## Zea mays LOC100282815 – UspA domain-containing protein

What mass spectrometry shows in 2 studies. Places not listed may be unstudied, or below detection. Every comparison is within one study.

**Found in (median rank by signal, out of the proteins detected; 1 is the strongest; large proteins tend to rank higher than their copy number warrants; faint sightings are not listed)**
- leaf	no. 710 of 1500 (1 study)

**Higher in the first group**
- PEG osmotic stress vs control in tolerant line [leaves of popcorn maize seedlings of the osmotic-tolerant inbred line 1824-2]: 2× (n=3)
- PEG osmotic stress vs control in sensitive line [leaves of popcorn maize seedlings of the osmotic-sensitive inbred line 1877-3]: 2.1× (n=3)

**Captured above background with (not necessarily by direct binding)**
- FEA3-TurboID pull-down vs non-transgenic pull-down [streptavidin pull-downs from shoot apices of maize plants treated with biotin vs streptavidin pull-downs from shoot apices of maize non-transgenic plants treated with biotin]: 2.1× (n=3)
- BAM1D-TurboID pull-down vs non-transgenic pull-down [streptavidin pull-downs from shoot apices of maize plants treated with biotin vs streptavidin pull-downs from shoot apices of maize non-transgenic plants treated with biotin]: 2.5× (n=3)